# Saccharomyces cerevisiae S-adenosylmethionine synthase 1 (SAM1)

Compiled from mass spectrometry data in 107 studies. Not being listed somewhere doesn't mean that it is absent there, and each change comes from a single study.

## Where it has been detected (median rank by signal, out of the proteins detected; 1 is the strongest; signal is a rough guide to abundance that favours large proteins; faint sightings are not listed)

cultured cells: no. 220 of 2600 (91 studies, middle half 140 to 350)
colonies: no. 520 of 2500 (1 study)
meiotic cells: no. 540 of 2600 (1 study)

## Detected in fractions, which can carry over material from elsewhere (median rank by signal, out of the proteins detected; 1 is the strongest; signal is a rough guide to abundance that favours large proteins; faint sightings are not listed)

cultured cells, ribosomes: no. 59 of 1900 (1 study)
cultured cells, chromatin: no. 130 of 4300 (2 studies, 87 to 180)
cultured cells, cytosol: no. 130 of 2600 (1 study)
cultured cells, nucleus: no. 200 of 3400 (2 studies, 66 to 330)
cultured cells, soluble fraction: no. 190 of 2200 (4 studies, 83 to 260)
cultured cells, 12,000 g pellet: no. 310 of 3600 (1 study)
cultured cells, 24,000 g pellet: no. 310 of 3400 (1 study)
cultured cells, insoluble fraction: no. 300 of 3000 (2 studies, 140 to 460)
cultured cells, 6,000 g pellet: no. 380 of 4000 (1 study)
cultured cells, 3,000 g pellet: no. 410 of 3900 (1 study)
cultured cells, 1,000 g pellet: no. 420 of 3900 (1 study)
cultured cells, monosome fraction F1: no. 230 of 1000 (1 study)
cultured cells, polysome fraction F2 (disomes): no. 220 of 920 (1 study)
cultured cells, vacuolar membrane: no. 400 of 2600 (1 study)
cultured cells, polysome fraction F4: no. 230 of 810 (1 study)
cultured cells, polysome fraction F3: no. 240 of 840 (1 study)
cultured cells, 78,000 g pellet: no. 600 of 2800 (1 study)
cultured cells, vacuoles: no. 570 of 2100 (1 study)

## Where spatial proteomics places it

cytosol: yeast cells

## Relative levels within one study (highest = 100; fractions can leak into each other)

fractions of cultured cells: whole 100, crude membranes 17, carbonate-washed membranes 17, ER membranes, Rtn1 immunoisolation 7
fractions of cultured cells: 100 kDa filter retentate 100, 50 kDa filter retentate 57, 30 kDa filter retentate 18
fractions of cultured cells: cytosol 100, 3,000 g pellet 23, 1,000 g pellet 21, 12,000 g pellet 20, down to 78,000 g pellet 6

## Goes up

42 °C for 60 min vs 25 °C, wild type [Saccharomyces cerevisiae cells]: 1.9x (n=3)
42 °C for 60 min vs 25 °C, Hsf1-depleted Msn2/4-deleted cells [Saccharomyces cerevisiae cells]: 2.1x (n=3)
Hsf1 depletion with Msn2/Msn4 deletion vs wild type, at 37 °C for 60 min [Saccharomyces cerevisiae cells]: 1.8x (n=3)
2 h recovery vs YPE growth, wild type [Saccharomyces cerevisiae cells]: 1.7x (n=3)
PMR1 deletion vs wild type [Saccharomyces cerevisiae cells grown on synthetic minimal glucose medium for 24 h]: 1.4x (n=3)
desiccated and rehydrated soluble fraction vs total lysate [clarified lysate of Saccharomyces cerevisiae BY4742 cells from log-phase culture]: 2x (n=3)

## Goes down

tunicamycin (4 h) vs untreated [wild-type Saccharomyces cerevisiae cells grown in SCD medium]: 1.7x (n=4)
tunicamycin (4 h) vs untreated, in rpn4 deletion cells [wild-type Saccharomyces cerevisiae cells grown in SCD medium]: 1.6x (n=4)
46 °C for 30 min vs 25 °C [soluble fraction of Saccharomyces cerevisiae cultures]: 2.8x (n=3)
nitrogen limitation (C/N 30) vs carbon limitation [Saccharomyces cerevisiae chemostat cultures at dilution rate 0.2 per hour]: 1.6x (n=2)
nitrogen limitation (C/N 50) vs carbon limitation [Saccharomyces cerevisiae chemostat cultures at dilution rate 0.2 per hour]: 1.8x (n=2)
NatA knockout vs wild type, both grown on glycerol [BY4741 yeast cells]: 1.8x (n=3)
37 °C for 60 min vs 25 °C, wild type [Saccharomyces cerevisiae cells]: 1.8x (n=3)
GC7 vs no GC7, both in spe1 deletion under 6 h nitrogen starvation [Saccharomyces cerevisiae BY4741 yeast cells]: 1.5x (n=4)
41°C for 4 h vs 25°C, in wild-type [Saccharomyces cerevisiae BY4741 cells grown in YPD]: 2.3x (n=3)
8 mM DTT (2 h) vs untreated [whole-cell homogenate of Saccharomyces cerevisiae (strain SSY122) cells grown in SCD medium]: 1.6x (n=3)
ethanol vs glucose as carbon source, wild type [Saccharomyces cerevisiae cells]: 3.4x (n=4)
oleate vs glucose as carbon source [whole cells of Saccharomyces cerevisiae strain BY4741]: 2x (n=4)

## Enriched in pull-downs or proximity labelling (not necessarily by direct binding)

Nhp2-myc pull-down vs control pull-down [anti-myc immunoprecipitates from Saccharomyces cerevisiae cells]: quantified only in Nhp2-myc IP (n=3)
wild-type uS5-FTP pull-down vs FTP alone [FTP affinity purifications from Saccharomyces cerevisiae cells]: 3.4x (n=4)

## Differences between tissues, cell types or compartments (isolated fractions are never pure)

pellet vs supernatant fraction, unstressed [high-speed sedimentation fractions of cross-linked lysate of Saccharomyces cerevisiae cells expressing Myc-tagged Tpk3]: 15x lower (n=3)
Elo3-isolated ER membranes vs whole cell lysate [Saccharomyces cerevisiae cells expressing Elo3 bait grown in SCD complete medium]: 2.9x lower (n=3)
Rtn1-isolated ER membranes vs whole cell lysate [Saccharomyces cerevisiae cells expressing Rtn1 bait grown in SCD complete medium]: 2.6x lower (n=3)

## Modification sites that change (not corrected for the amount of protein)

S101 phosphorylation (P10659): nitrogen starvation vs exponential growth, wild type [Saccharomyces cerevisiae wild-type cells grown in synthetic dextrose complete medium]: 1.6x lower (n=6)
S101 phosphorylation (P10659): starvation vs exponential growth [Saccharomyces cerevisiae BY4741 cells]: 2.1x higher (n=2)